Title: Mus musculus Tex9 (Testis-expressed protein 9)

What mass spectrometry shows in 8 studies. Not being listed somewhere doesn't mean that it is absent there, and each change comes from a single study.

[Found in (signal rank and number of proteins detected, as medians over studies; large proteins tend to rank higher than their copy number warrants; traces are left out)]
spermatogonia [no. 3100 of 5900 (2 studies, 1700 to 4600)]
round spermatids [no. 3700 of 7000 (1 study)]
spermatocytes [no. 4200 of 7000 (1 study)]
testis [no. 5800 of 8600 (3 studies, 2700 to 6600)]

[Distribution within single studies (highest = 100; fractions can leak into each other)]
fractions of neural stem cells: cytosol 100, whole 45, nucleus 33

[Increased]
epiblast-like cells differentiated for 48 h from mouse J1 embryonic stem cells vs naive mouse J1 embryonic stem cells cultured in 2i/LIF | epiblast-like cells (48 h differentiation) vs naive embryonic stem cells, both wild type | 1.9× (n=3)

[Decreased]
sorted male germ cells from mouse testis | round spermatids vs late diplotene spermatocytes | 2.2× (n=3)

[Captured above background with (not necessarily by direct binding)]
cerebral cortex of E18.5 mouse embryos | anti-Menin pull-down vs control IgG pull-down | quantified only in Menin IP (n=2)

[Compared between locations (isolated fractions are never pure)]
mouse neural stem cells | nucleus vs cytosol | 2.8× lower (n=4)